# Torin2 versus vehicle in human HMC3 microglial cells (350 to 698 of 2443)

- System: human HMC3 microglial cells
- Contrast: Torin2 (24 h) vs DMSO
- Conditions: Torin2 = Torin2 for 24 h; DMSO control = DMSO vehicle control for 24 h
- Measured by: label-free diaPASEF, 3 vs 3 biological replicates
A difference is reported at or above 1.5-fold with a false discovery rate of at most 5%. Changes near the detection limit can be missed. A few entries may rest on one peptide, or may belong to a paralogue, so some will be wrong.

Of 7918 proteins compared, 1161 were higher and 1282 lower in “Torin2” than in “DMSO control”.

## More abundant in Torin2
- Protein eva-1 homolog A (EVA1A): 2.4-fold, 3/3 agree
- Sp110 nuclear body protein (SP110): 2.4-fold, 3/3 agree
- Microtubule cross-linking factor 3 (MTCL3): 2.4-fold, 3/3 agree
- Transcription factor JunB (JUNB): 2.4-fold, 3/3 agree
- Acyl-coenzyme A thioesterase MBLAC2 (MBLAC2): 2.4-fold, 3/3 agree
- Mitochondrial nicotinamide adenine dinucleotide transporter SLC25A51 (SLC25A51): 2.4-fold, 3/3 agree
- Glutaredoxin-2, mitochondrial (GLRX2): 2.4-fold, 3/3 agree
- Ras-related protein Rab-6A (RAB6A/RAB6B): 2.4-fold, 3/3 agree
- NADH dehydrogenase [ubiquinone] iron-sulfur protein 4, mitochondrial (NDUFS4): 2.4-fold, 3/3 agree
- Methionine aminopeptidase 1D, mitochondrial (METAP1D): 2.4-fold, 3/3 agree
- ATP synthase subunit s, mitochondrial (DMAC2L): 2.4-fold, 3/3 agree
- R3H domain-containing protein 4 (R3HDM4): 2.4-fold, 3/3 agree
- Isocitrate dehydrogenase [NAD] subunit beta, mitochondrial (IDH3B): 2.4-fold, 3/3 agree
- Angiomotin-like protein 1 (AMOTL1): 2.4-fold, 3/3 agree
- Small ribosomal subunit protein mS33 (MRPS33): 2.4-fold, 3/3 agree
- Cytochrome b-c1 complex subunit 10 (UQCR11): 2.4-fold, 3/3 agree
- Ceroid-lipofuscinosis neuronal protein 6 (CLN6): 2.4-fold, 3/3 agree
- Acyl-coenzyme A thioesterase 13 (ACOT13): 2.3-fold, 3/3 agree
- Sodium-coupled neutral amino acid transporter 7 (SLC38A7): 2.3-fold, 3/3 agree
- Centrosomal protein of 89 kDa (CEP89): 2.3-fold, 3/3 agree
- Lysosome-associated membrane glycoprotein 2 (LAMP2): 2.3-fold, 3/3 agree
- Sodium-independent sulfate anion transporter (SLC26A11): 2.3-fold, 3/3 agree
- Vesicle-associated membrane protein 4 (VAMP4): 2.3-fold, 3/3 agree
- Oxaloacetate tautomerase FAHD1, mitochondrial (FAHD1): 2.3-fold, 3/3 agree
- NADH-ubiquinone oxidoreductase chain 5 (MT-ND5): 2.3-fold, 3/3 agree
- Mitochondrial genome maintenance exonuclease 1 (MGME1): 2.3-fold, 3/3 agree
- Nuclear body protein SP140-like protein (SP140L): 2.3-fold, 3/3 agree
- Exocyst complex component 6 (EXOC6/EXOC6B): 2.3-fold, 3/3 agree
- Thioredoxin-interacting protein (TXNIP): 2.3-fold, 3/3 agree
- Protein transport protein Sec61 subunit gamma (SEC61G): 2.3-fold, 3/3 agree
- Small integral membrane protein 14 (SMIM14): 2.3-fold, 3/3 agree
- Kinesin-like protein KIF18B (KIF18B/KIF18A): 2.3-fold, 3/3 agree
- RUN and FYVE domain-containing protein 2 (RUFY2/RUFY1): 2.3-fold, 3/3 agree
- Short transient receptor potential channel 4 (TRPC4): 2.3-fold, 3/3 agree
- N-acetylglucosamine-1-phosphotransferase subunits alpha/beta (GNPTAB): 2.3-fold, 3/3 agree
- Small integral membrane protein 15 (SMIM15): 2.3-fold, 3/3 agree
- RING finger protein 11 (RNF11): 2.3-fold, 3/3 agree
- Histone deacetylase 3 (HDAC3/HDAC1/HDAC2): 2.3-fold, 3/3 agree
- Protein NipSnap homolog 3A (NIPSNAP3A): 2.3-fold, 3/3 agree
- Isovaleryl-CoA dehydrogenase, mitochondrial (IVD): 2.3-fold, 3/3 agree
- LHFPL tetraspan subfamily member 2 protein (LHFPL2): 2.3-fold, 3/3 agree
- Histidine--tRNA ligase, mitochondrial (HARS2): 2.3-fold, 3/3 agree
- Transmembrane protein 59 (TMEM59): 2.3-fold, 3/3 agree
- Coiled-coil-helix-coiled-coil-helix domain-containing protein 7 (CHCHD7): 2.3-fold, 3/3 agree
- Ras-related protein Rab-31 (RAB31/RAB22A): 2.3-fold, 3/3 agree
- Succinate dehydrogenase cytochrome b560 subunit, mitochondrial (SDHC): 2.3-fold, 3/3 agree
- CTD nuclear envelope phosphatase 1 (CTDNEP1): 2.3-fold, 3/3 agree
- DNA polymerase epsilon subunit 4 (POLE4): 2.3-fold, 3/3 agree
- Deubiquitinase MYSM1 (MYSM1): 2.3-fold, 3/3 agree
- Three-prime repair exonuclease 1 (TREX1): 2.3-fold, 3/3 agree
- H(+)/Cl(-) exchange transporter 3 (CLCN3): 2.3-fold, 3/3 agree
- Transmembrane protein 79 (TMEM79): 2.3-fold, 3/3 agree
- Transmembrane protein 184C (TMEM184C): 2.3-fold, 3/3 agree
- Cysteine-rich and transmembrane domain-containing protein 1 (CYSTM1): 2.2-fold, 3/3 agree
- LRP chaperone MESD (MESD): 2.2-fold, 3/3 agree
- Proton-transporting V-type ATPase complex assembly regulator TMEM9 (TMEM9): 2.2-fold, 3/3 agree
- Solute carrier family 25 member 33 (SLC25A33): 2.2-fold, 3/3 agree
- SH3 domain-binding protein 5 (SH3BP5): 2.2-fold, 3/3 agree
- Malonate--CoA ligase ACSF3, mitochondrial (ACSF3): 2.2-fold, 3/3 agree
- P2X purinoceptor 4 (P2RX4): 2.2-fold, 3/3 agree
- E3 ubiquitin-protein ligase UHRF2 (UHRF2): 2.2-fold, 3/3 agree
- Lysosomal dipeptide transporter MFSD1 (MFSD1): 2.2-fold, 3/3 agree
- Translation factor GUF1, mitochondrial (GUF1): 2.2-fold, 3/3 agree
- 3'-5' exoribonuclease HELZ2 (HELZ2): 2.2-fold, 3/3 agree
- Histidine--tRNA ligase, cytoplasmic (HARS1/HARS2): 2.2-fold, 3/3 agree
- Large ribosomal subunit protein mL45 (MRPL45): 2.2-fold, 3/3 agree
- Neurolysin, mitochondrial (NLN): 2.2-fold, 3/3 agree
- rRNA methyltransferase 2, mitochondrial (MRM2): 2.2-fold, 3/3 agree
- NAD-dependent protein deacetylase sirtuin-3, mitochondrial (SIRT3): 2.2-fold, 3/3 agree
- C1GALT1-specific chaperone 1 (C1GALT1C1): 2.2-fold, 3/3 agree
- Polyisoprenoid diphosphate/phosphate phosphohydrolase PLPP6 (PLPP6): 2.2-fold, 3/3 agree
- Testis-expressed protein 264 (TEX264): 2.2-fold, 3/3 agree
- Zinc finger HIT domain-containing protein 1 (ZNHIT1): 2.2-fold, 3/3 agree
- Transcription factor MafF (MAFF): 2.2-fold, 3/3 agree
- Lysophosphatidylcholine acyltransferase 2 (LPCAT2): 2.2-fold, 3/3 agree
- Methylmalonate-semialdehyde/malonate-semialdehyde dehydrogenase [acylating], mitochondrial (ALDH6A1): 2.2-fold, 3/3 agree
- Aryl hydrocarbon receptor (AHR): 2.2-fold, 3/3 agree
- Mechanosensitive cation channel TMEM63A (TMEM63A): 2.2-fold, 3/3 agree
- Ubiquinone biosynthesis protein COQ9, mitochondrial (COQ9): 2.2-fold, 3/3 agree
- Solute carrier family 35 member C2 (SLC35C2): 2.2-fold, 3/3 agree
- Apolipoprotein(a) (LPA): 2.2-fold, 3/3 agree
- Protein MANBAL (MANBAL): 2.2-fold, 3/3 agree
- Nicastrin (NCSTN): 2.2-fold, 3/3 agree
- Disco-interacting protein 2 homolog A (DIP2A/DIP2B): 2.2-fold, 3/3 agree
- Syntenin-1 (SDCBP): 2.2-fold, 3/3 agree
- Transmembrane 9 superfamily member 1 (TM9SF1): 2.2-fold, 3/3 agree
- Pleckstrin homology domain-containing family N member 1 (PLEKHN1): 2.2-fold, 3/3 agree
- NADH-ubiquinone oxidoreductase chain 4 (MT-ND4): 2.2-fold, 3/3 agree
- CDP-diacylglycerol--inositol 3-phosphatidyltransferase (CDIPT): 2.1-fold, 3/3 agree
- Paraneoplastic antigen Ma1 (PNMA1): 2.1-fold, 3/3 agree
- Thioredoxin reductase 2, mitochondrial (TXNRD2): 2.1-fold, 3/3 agree
- Leucyl-cystinyl aminopeptidase (LNPEP): 2.1-fold, 3/3 agree
- Succinate--CoA ligase [ADP/GDP-forming] subunit alpha, mitochondrial (SUCLG1): 2.1-fold, 3/3 agree
- E3 SUMO-protein ligase KIAA1586 (KIAA1586): 2.1-fold, 3/3 agree
- Histamine H1 receptor (HRH1): 2.1-fold, 3/3 agree
- Quinone oxidoreductase (CRYZ): 2.1-fold, 3/3 agree
- Pseudouridylate synthase 1 homolog (PUS1): 2.1-fold, 3/3 agree
- Lysosome-associated membrane glycoprotein 1 (LAMP1): 2.1-fold, 3/3 agree
- (3R)-3-hydroxyacyl-CoA dehydrogenase (HSD17B8): 2.1-fold, 3/3 agree
- Ubiquinone biosynthesis O-methyltransferase, mitochondrial (COQ3): 2.1-fold, 3/3 agree
- m-AAA protease-interacting protein 1, mitochondrial (MAIP1): 2.1-fold, 3/3 agree
- Torsin-1A (TOR1A): 2.1-fold, 3/3 agree
- Protein PIMREG (PIMREG): 2.1-fold, 3/3 agree
- DNL-type zinc finger protein (DNLZ): 2.1-fold, 3/3 agree
- Methionine-R-sulfoxide reductase B2, mitochondrial (MSRB2): 2.1-fold, 3/3 agree
- Protoporphyrinogen oxidase (PPOX): 2.1-fold, 3/3 agree
- Dolichyl-diphosphooligosaccharide--protein glycosyltransferase subunit DAD1 (DAD1): 2.1-fold, 3/3 agree
- Glutamate dehydrogenase 1, mitochondrial (GLUD1): 2.1-fold, 3/3 agree
- Protein FAM210A (FAM210A): 2.1-fold, 3/3 agree
- Vitamin K epoxide reductase complex subunit 1-like protein 1 (VKORC1L1): 2.1-fold, 3/3 agree
- Armadillo repeat-containing X-linked protein 3 (ARMCX3): 2.1-fold, 3/3 agree
- Zinc finger FYVE domain-containing protein 1 (ZFYVE1): 2.1-fold, 3/3 agree
- Enoyl-[acyl-carrier-protein] reductase, mitochondrial (MECR): 2.1-fold, 3/3 agree
- ATP-dependent RNA helicase SUPV3L1, mitochondrial (SUPV3L1): 2.1-fold, 3/3 agree
- D-glutamate cyclase, mitochondrial (DGLUCY): 2.1-fold, 3/3 agree
- Calsyntenin-1 (CLSTN1): 2.1-fold, 3/3 agree
- Transmembrane protein 65 (TMEM65): 2.1-fold, 3/3 agree
- Epithelial discoidin domain-containing receptor 1 (DDR1): 2.1-fold, 3/3 agree
- Cytochrome c oxidase assembly factor 1 homolog (COA1): 2.1-fold, 3/3 agree
- Mitochondrial import inner membrane translocase subunit Tim21 (TIMM21): 2.1-fold, 3/3 agree
- Solute carrier family 2, facilitated glucose transporter member 8 (SLC2A8): 2.1-fold, 3/3 agree
- Charged multivesicular body protein 1b (CHMP1B): 2.1-fold, 3/3 agree
- Cancer/testis antigen family 45 member A8 (CT45A8/CT45A9/CT45A2): 2.1-fold, 3/3 agree
- GTP:AMP phosphotransferase AK3, mitochondrial (AK3): 2.1-fold, 3/3 agree
- Small ribosomal subunit protein mS40 (MRPS18B): 2.1-fold, 3/3 agree
- Superoxide dismutase [Mn], mitochondrial (SOD2): 2.1-fold, 3/3 agree
- Oxaloacetate tautomerase FAHD2A, mitochondrial (FAHD2A): 2.1-fold, 3/3 agree
- Myeloid-derived growth factor (MYDGF): 2.1-fold, 3/3 agree
- Golgi-associated PDZ and coiled-coil motif-containing protein (GOPC): 2.1-fold, 3/3 agree
- Glycoprotein endo-alpha-1,2-mannosidase-like protein (MANEAL): 2.1-fold, 3/3 agree
- Ras-related protein Rab-7a (RAB7A): 2.1-fold, 3/3 agree
- Endoribonuclease LACTB2 (LACTB2): 2.1-fold, 3/3 agree
- Transmembrane protein 87A (TMEM87A): 2.1-fold, 3/3 agree
- GH3 domain-containing protein (GHDC): 2.1-fold, 3/3 agree
- Zinc finger and SCAN domain-containing protein 21 (ZSCAN21): 2.1-fold, 3/3 agree
- Shugoshin 1 (SGO1): 2.1-fold, 3/3 agree
- Small ribosomal subunit protein bS16m (MRPS16): 2.1-fold, 3/3 agree
- Cytochrome b-245 chaperone 1 (CYBC1): 2.1-fold, 3/3 agree
- L-2-hydroxyglutarate dehydrogenase, mitochondrial (L2HGDH): 2.1-fold, 3/3 agree
- Centromere protein F (CENPF): 2.1-fold, 3/3 agree
- Transmembrane protein 11, mitochondrial (TMEM11): 2.1-fold, 3/3 agree
- Tsukushi (TSKU): 2.1-fold, 3/3 agree
- Calcium-activated potassium channel subunit alpha-1 (KCNMA1): 2.1-fold, 3/3 agree
- Valine--tRNA ligase, mitochondrial (VARS2): 2.1-fold, 3/3 agree
- Ras-related protein Rab-5A (RAB5A/RAB5C/RAB5B): 2.1-fold, 3/3 agree
- Stannin (SNN): 2.1-fold, 3/3 agree
- Mitochondrial translation release factor in rescue (MTRFR): 2.1-fold, 3/3 agree
- Mitochondrial coenzyme A diphosphatase NUDT8 (NUDT8): 2.1-fold, 3/3 agree
- Protein FAM241B (FAM241B): 2-fold, 3/3 agree
- Beta-mannosidase (MANBA): 2-fold, 3/3 agree
- DnaJ homolog subfamily B member 9 (DNAJB9): 2-fold, 3/3 agree
- F-box/LRR-repeat protein 4 (FBXL4): 2-fold, 3/3 agree
- Small ribosomal subunit protein bS18m (MRPS18C): 2-fold, 3/3 agree
- Polyribonucleotide nucleotidyltransferase 1, mitochondrial (PNPT1): 2-fold, 3/3 agree
- Major facilitator superfamily domain-containing protein 8 (MFSD8): 2-fold, 3/3 agree
- Translation initiation factor IF-2, mitochondrial (MTIF2): 2-fold, 3/3 agree
- Transmembrane protein 87B (TMEM87B): 2-fold, 3/3 agree
- Dolichyl-diphosphooligosaccharide--protein glycosyltransferase subunit KCP2 (KRTCAP2): 2-fold, 3/3 agree
- Peptide chain release factor 1-like, mitochondrial (MTRF1L): 2-fold, 3/3 agree
- Uncharacterized aarF domain-containing protein kinase 5 (ADCK5): 2-fold, 3/3 agree
- Metaxin-3 (MTX3): 2-fold, 3/3 agree
- Calcium-independent phospholipase A2-gamma (PNPLA8): 2-fold, 3/3 agree
- Aspartate--tRNA ligase, mitochondrial (DARS2): 2-fold, 3/3 agree
- Anthrax toxin receptor 1 (ANTXR1): 2-fold, 3/3 agree
- Succinyl-CoA:3-ketoacid coenzyme A transferase 1, mitochondrial (OXCT1): 2-fold, 3/3 agree
- Mitochondrial import inner membrane translocase subunit Tim10 B (TIMM10B): 2-fold, 3/3 agree
- Acylglycerol kinase, mitochondrial (AGK): 2-fold, 3/3 agree
- Small ribosomal subunit protein uS3m (MRPS24): 2-fold, 3/3 agree
- Coiled-coil domain-containing protein 134 (CCDC134): 2-fold, 3/3 agree
- Bcl-2-like protein 1 (BCL2L1): 2-fold, 3/3 agree
- Transmembrane protein 106A (TMEM106A): 2-fold, 3/3 agree
- Lysophosphatidic acid phosphatase type 6 (ACP6): 2-fold, 3/3 agree
- FAST kinase domain-containing protein 3, mitochondrial (FASTKD3): 2-fold, 3/3 agree
- Small ribosomal subunit protein uS15m (MRPS15): 2-fold, 3/3 agree
- Sodium/potassium-transporting ATPase subunit alpha-3 (ATP1A3/ATP1A2): 2-fold, 3/3 agree

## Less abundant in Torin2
- N-alpha-acetyltransferase 38, NatC auxiliary subunit (NAA38): 2.5-fold, 3/3 agree
- Transforming growth factor beta-2 proprotein (TGFB2): 2.5-fold, 3/3 agree
- Cell division cycle-associated protein 7 (CDCA7): 2.5-fold, 3/3 agree
- Tripartite motif-containing protein 5 (TRIM5): 2.5-fold, 3/3 agree
- Protein downstream neighbor of Son (DONSON): 2.5-fold, 3/3 agree
- DDB1- and CUL4-associated factor 16 (DCAF16): 2.5-fold, 3/3 agree
- Putative RNA-binding protein Luc7-like 1 (LUC7L/LUC7L2): 2.5-fold, 3/3 agree
- Tensin-1 (TNS1): 2.5-fold, 3/3 agree
- Protein MTSS 2 (MTSS2): 2.5-fold, 3/3 agree
- GMP reductase 1 (GMPR): 2.5-fold, 3/3 agree
- DNA repair protein RAD51 homolog 1 (RAD51): 2.5-fold, 3/3 agree
- General transcription factor IIF subunit 1 (GTF2F1): 2.4-fold, 3/3 agree
- Protein HEG homolog 1 (HEG1): 2.4-fold, 3/3 agree
- EKC/KEOPS complex subunit TP53RK (TP53RK): 2.4-fold, 3/3 agree
- RILP-like protein 2 (RILPL2): 2.4-fold, 3/3 agree
- TRPM8 channel-associated factor 1 (TCAF1): 2.4-fold, 3/3 agree
- M-phase inducer phosphatase 3 (CDC25C): 2.4-fold, 3/3 agree
- Maternal embryonic leucine zipper kinase (MELK): 2.4-fold, 3/3 agree
- F-box only protein 22 (FBXO22): 2.4-fold, 3/3 agree
- Lysyl oxidase homolog 2 (LOXL2): 2.4-fold, 3/3 agree
- Phosphoribosyltransferase domain-containing protein 1 (PRTFDC1): 2.4-fold, 3/3 agree
- tRNA (32-2'-O)-methyltransferase regulator THADA (THADA): 2.4-fold, 3/3 agree
- Kinesin-associated protein 3 (KIFAP3): 2.4-fold, 3/3 agree
- Intraflagellar transport protein 46 homolog (IFT46): 2.4-fold, 3/3 agree
- Huntingtin-interacting protein K (HYPK): 2.4-fold, 3/3 agree
- Mastermind-like protein 1 (MAML1): 2.4-fold, 3/3 agree
- Serine/threonine-protein kinase N3 (PKN3): 2.4-fold, 3/3 agree
- C2 domain-containing protein 3 (C2CD3): 2.4-fold, 3/3 agree
- Lysosomal alpha-mannosidase (MAN2B1): 2.4-fold, 3/3 agree
- Prefoldin subunit 6 (PFDN6): 2.4-fold, 3/3 agree
- Alpha-ketoglutarate-dependent dioxygenase FTO (FTO): 2.4-fold, 3/3 agree
- Basement membrane-specific heparan sulfate proteoglycan core protein (HSPG2): 2.4-fold, 3/3 agree
- PCNA-associated factor (PCLAF): 2.4-fold, 3/3 agree
- Protein N-terminal glutamine amidohydrolase (NTAQ1): 2.4-fold, 2/2 agree
- Outer kinetochore KNL1 complex subunit KNL1 (KNL1): 2.4-fold, 3/3 agree
- Son of sevenless homolog 1 (SOS1): 2.4-fold, 3/3 agree
- Leucine zipper putative tumor suppressor 1 (LZTS1): 2.4-fold, 3/3 agree
- POTE ankyrin domain family member I (POTEI/POTEJ/ACTB/…): 2.4-fold, 3/3 agree
- Protein mono-ADP-ribosyltransferase PARP4 (PARP4): 2.4-fold, 3/3 agree
- Protein APCDD1-like (APCDD1L): 2.4-fold, 3/3 agree
- Unconventional prefoldin RPB5 interactor 1 (URI1): 2.4-fold, 3/3 agree
- Histone-lysine N-methyltransferase SMYD3 (SMYD3): 2.3-fold, 3/3 agree
- Transketolase (TKT): 2.3-fold, 3/3 agree
- Apoptosis-stimulating of p53 protein 1 (PPP1R13B): 2.3-fold, 3/3 agree
- Glycylpeptide N-tetradecanoyltransferase 2 (NMT2/NMT1): 2.3-fold, 3/3 agree
- Collagen and calcium-binding EGF domain-containing protein 1 (CCBE1): 2.3-fold, 3/3 agree
- Rho GTPase-activating protein 12 (ARHGAP12): 2.3-fold, 3/3 agree
- Retinoblastoma-associated protein (RB1): 2.3-fold, 3/3 agree
- Protocadherin beta-5 (PCDHB5): 2.3-fold, 3/3 agree
- Lysine-specific demethylase 3B (KDM3B): 2.3-fold, 3/3 agree
- Ras GTPase-activating protein 4B (RASA4B/RASA4): 2.3-fold, 3/3 agree
- BAG family molecular chaperone regulator 3 (BAG3): 2.3-fold, 3/3 agree
- Selenocysteine insertion sequence-binding protein 2 (SECISBP2): 2.3-fold, 3/3 agree
- General transcription factor IIF subunit 2 (GTF2F2): 2.3-fold, 3/3 agree
- Eukaryotic translation initiation factor 2 subunit 3B (EIF2S3B): 2.3-fold, 3/3 agree
- Coiled-coil domain-containing protein 80 (CCDC80): 2.3-fold, 3/3 agree
- Histone acetyltransferase p300 (EP300): 2.3-fold, 3/3 agree
- Ubiquitin-like protein 7 (UBL7): 2.3-fold, 3/3 agree
- Transcription elongation factor A protein-like 3 (TCEAL3): 2.3-fold, 3/3 agree
- E3 ubiquitin-protein ligase RNF181 (RNF181): 2.3-fold, 3/3 agree
- Decreased expression in renal and prostate cancer protein (DERPC): 2.3-fold, 3/3 agree
- Ubiquitin-associated protein 2 (UBAP2): 2.3-fold, 3/3 agree
- Nuclear receptor coactivator 3 (NCOA3): 2.3-fold, 3/3 agree
- Lysophospholipase D GDPD1 (GDPD1): 2.3-fold, 2/2 agree
- G protein-coupled receptor kinase 5 (GRK5/GRK6): 2.3-fold, 3/3 agree
- Ribonuclease P/MRP protein subunit POP5 (POP5): 2.3-fold, 3/3 agree
- Kinesin-like protein KIF19 (KIF19): 2.3-fold, 2/2 agree
- Disks large-associated protein 4 (DLGAP4): 2.3-fold, 3/3 agree
- Jupiter microtubule associated homolog 1 (JPT1): 2.3-fold, 3/3 agree
- F-box only protein 7 (FBXO7): 2.3-fold, 3/3 agree
- Sperm-associated antigen 7 (SPAG7): 2.3-fold, 3/3 agree
- E3 ubiquitin-protein ligase RNF138 (RNF138): 2.3-fold, 3/3 agree
- Protein FAM50A (FAM50A/FAM50B): 2.3-fold, 3/3 agree
- BTB/POZ domain-containing protein KCTD4 (KCTD4): 2.3-fold, 3/3 agree
- RNA polymerase I-specific transcription initiation factor RRN3 (RRN3): 2.3-fold, 3/3 agree
- Gamma-adducin (ADD3): 2.3-fold, 3/3 agree
- Probable aminopeptidase NPEPL1 (NPEPL1): 2.3-fold, 3/3 agree
- DnaJ homolog subfamily B member 5 (DNAJB5): 2.3-fold, 3/3 agree
- Taperin (TPRN): 2.3-fold, 3/3 agree
- RWD domain-containing protein 1 (RWDD1): 2.3-fold, 3/3 agree
- SS18-like protein 2 (SS18L2): 2.3-fold, 3/3 agree
- Protein bicaudal C homolog 1 (BICC1): 2.3-fold, 3/3 agree
- E3 ubiquitin-protein ligase NRDP1 (RNF41): 2.3-fold, 3/3 agree
- Endothelial differentiation-related factor 1 (EDF1): 2.3-fold, 3/3 agree
- Protein transport protein Sec24D (SEC24D/SEC24C): 2.2-fold, 3/3 agree
- Sal-like protein 2 (SALL2): 2.2-fold, 3/3 agree
- Fatty acid desaturase 3 (FADS3): 2.2-fold, 3/3 agree
- BTB/POZ domain-containing protein KCTD17 (KCTD17): 2.2-fold, 3/3 agree
- Pre-mRNA-splicing factor 38B (PRPF38B): 2.2-fold, 3/3 agree
- Thioredoxin domain-containing protein 9 (TXNDC9): 2.2-fold, 3/3 agree
- ADP-ribosylation factor-like protein 6-interacting protein 4 (ARL6IP4): 2.2-fold, 3/3 agree
- SUZ RNA-binding domain-containing (SZRD1): 2.2-fold, 3/3 agree
- Clusterin (CLU): 2.2-fold, 3/3 agree
- Rho-related BTB domain-containing protein 3 (RHOBTB3): 2.2-fold, 3/3 agree
- Serine/arginine-rich splicing factor 5 (SRSF5): 2.2-fold, 3/3 agree
- Serine/threonine-protein phosphatase 4 regulatory subunit 3A (PPP4R3A): 2.2-fold, 3/3 agree
- ATP-binding cassette sub-family F member 2 (ABCF2): 2.2-fold, 3/3 agree
- Tropomyosin alpha-3 chain (TPM3/TPM2/TPM1/…): 2.2-fold, 3/3 agree
- Syndecan-2 (SDC2): 2.2-fold, 3/3 agree
- Ankyrin repeat domain-containing protein 30B (ANKRD30B): 2.2-fold, 3/3 agree
- Protein RCC2 (RCC2): 2.2-fold, 3/3 agree
- N-alpha-acetyltransferase 30 (NAA30): 2.2-fold, 3/3 agree
- Phosphofurin acidic cluster sorting protein 1 (PACS1): 2.2-fold, 3/3 agree
- Syntaxin-binding protein 4 (STXBP4): 2.2-fold, 3/3 agree
- Protein AF-9 (MLLT3): 2.2-fold, 3/3 agree
- Transcriptional regulator QRICH1 (QRICH1): 2.2-fold, 3/3 agree
- UBX domain-containing protein 7 (UBXN7): 2.2-fold, 3/3 agree
- Claudin-11 (CLDN11): 2.2-fold, 2/2 agree
- 18S rRNA (guanine-N(7))-methyltransferase (BUD23): 2.2-fold, 3/3 agree
- Rho GTPase-activating protein SYDE1 (SYDE1): 2.2-fold, 3/3 agree
- Tropomyosin alpha-4 chain (TPM4): 2.2-fold, 3/3 agree
- Homer protein homolog 2 (HOMER2): 2.2-fold, 3/3 agree
- Ankyrin repeat and MYND domain-containing protein 2 (ANKMY2): 2.2-fold, 3/3 agree
- DNA mismatch repair protein Mlh1 (MLH1): 2.2-fold, 3/3 agree
- BTB/POZ domain-containing protein KCTD9 (KCTD9): 2.2-fold, 3/3 agree
- Lysosomal alpha-glucosidase (GAA): 2.2-fold, 3/3 agree
- Interleukin-1 receptor-associated kinase 1 (IRAK1): 2.2-fold, 3/3 agree
- Ubiquitin-conjugating enzyme E2 R2 (UBE2R2): 2.2-fold, 3/3 agree
- Cytoplasmic dynein 2 heavy chain 1 (DYNC2H1): 2.2-fold, 3/3 agree
- Coiled-coil domain-containing protein 186 (CCDC186): 2.2-fold, 3/3 agree
- [F-actin]-monooxygenase MICAL1 (MICAL1): 2.2-fold, 3/3 agree
- Zinc finger FYVE domain-containing protein 21 (ZFYVE21): 2.2-fold, 3/3 agree
- E3 ubiquitin-protein ligase BRE1B (RNF40/RNF20): 2.2-fold, 3/3 agree
- Latent-transforming growth factor beta-binding protein 4 (LTBP4): 2.2-fold, 3/3 agree
- Zinc finger protein 609 (ZNF609): 2.2-fold, 3/3 agree
- Bifunctional 3'-phosphoadenosine 5'-phosphosulfate synthase 2 (PAPSS2): 2.2-fold, 3/3 agree
- Fanconi anemia core complex-associated protein 20 (FAAP20): 2.2-fold, 3/3 agree
- Guanidinoacetate N-methyltransferase (GAMT): 2.2-fold, 3/3 agree
- Inactive glycosyltransferase 25 family member 3 (CERCAM): 2.2-fold, 3/3 agree
- Citron Rho-interacting kinase (CIT): 2.2-fold, 3/3 agree
- PDZ and LIM domain protein 3 (PDLIM3): 2.2-fold, 3/3 agree
- Palmitoyl-protein thioesterase 1 (PPT1): 2.2-fold, 3/3 agree
- Transcription factor ETV6 (ETV6): 2.2-fold, 3/3 agree
- SWI/SNF-related matrix-associated actin-dependent regulator of chromatin subfamily A containing DEAD/H box 1 (SMARCAD1): 2.2-fold, 3/3 agree
- Methylosome subunit pICln (CLNS1A): 2.2-fold, 3/3 agree
- Cyclin-dependent kinase 2 (CDK2): 2.2-fold, 3/3 agree
- Proteasome assembly chaperone 1 (PSMG1): 2.2-fold, 3/3 agree
- Mitogen-activated protein kinase kinase kinase 6 (MAP3K6): 2.2-fold, 2/2 agree
- Kinesin-like protein KIF7 (KIF7): 2.1-fold, 3/3 agree
- DET1- and DDB1-associated protein 1 (DDA1): 2.1-fold, 3/3 agree
- BTB/POZ domain-containing adapter for CUL3-mediated RhoA degradation protein 3 (KCTD10): 2.1-fold, 3/3 agree
- Dipeptidyl peptidase 1 (CTSC): 2.1-fold, 3/3 agree
- Nucleoside diphosphate kinase homolog 7 (NME7): 2.1-fold, 3/3 agree
- Steroid receptor RNA activator 1 (SRA1): 2.1-fold, 3/3 agree
- Nuclear receptor corepressor 2 (NCOR2): 2.1-fold, 3/3 agree
- Ubiquitin-conjugating enzyme E2 variant 2 (UBE2V2): 2.1-fold, 3/3 agree
- Asparagine synthetase [glutamine-hydrolyzing] (ASNS): 2.1-fold, 3/3 agree
- B-cell CLL/lymphoma 7 protein family member C (BCL7C): 2.1-fold, 3/3 agree
- Cysteine and histidine-rich protein 1 (CYHR1): 2.1-fold, 3/3 agree
- TRAF-type zinc finger domain-containing protein 1 (TRAFD1): 2.1-fold, 3/3 agree
- Trafficking protein particle complex subunit 14 (TRAPPC14): 2.1-fold, 2/2 agree
- Trafficking protein particle complex subunit 9 (TRAPPC9): 2.1-fold, 3/3 agree
- Dynamin-1 (DNM1/DNM3): 2.1-fold, 3/3 agree
- Protein FAM89A (FAM89A): 2.1-fold, 3/3 agree
- Protein transport protein Sec23B (SEC23B): 2.1-fold, 3/3 agree
- Ubiquitin conjugation factor E4 B (UBE4B): 2.1-fold, 3/3 agree
- PRKC apoptosis WT1 regulator protein (PAWR): 2.1-fold, 3/3 agree
- Outer kinetochore KNL1 complex subunit ZWINT (ZWINT): 2.1-fold, 3/3 agree
- Vacuolar-sorting protein SNF8 (SNF8): 2.1-fold, 3/3 agree
- Proteasome activator complex subunit 3 (PSME3): 2.1-fold, 3/3 agree
- Ataxin-1-like (ATXN1L): 2.1-fold, 3/3 agree
- Bridge-like lipid transfer protein family member 3B (BLTP3B): 2.1-fold, 3/3 agree
- Alpha-taxilin (TXLNA): 2.1-fold, 3/3 agree
- Cyclin-dependent kinase 13 (CDK13/CDK12): 2.1-fold, 3/3 agree
- Histone chaperone ASF1B (ASF1B): 2.1-fold, 3/3 agree
- DNA-directed RNA polymerase III subunit RPC10 (POLR3K): 2.1-fold, 3/3 agree
- Caldesmon (CALD1): 2.1-fold, 3/3 agree
- Pre-mRNA-splicing factor ATP-dependent RNA helicase DHX16 (DHX16): 2.1-fold, 3/3 agree
- Integrin-linked kinase-associated serine/threonine phosphatase 2C (ILKAP): 2.1-fold, 3/3 agree
- E3 ubiquitin-protein ligase SMURF2 (SMURF2/SMURF1): 2.1-fold, 3/3 agree
- Uroporphyrinogen decarboxylase (UROD): 2.1-fold, 3/3 agree
- Parathymosin (PTMS): 2.1-fold, 3/3 agree
- COMM domain-containing protein 7 (COMMD7): 2.1-fold, 3/3 agree
- Nidogen-1 (NID1): 2.1-fold, 3/3 agree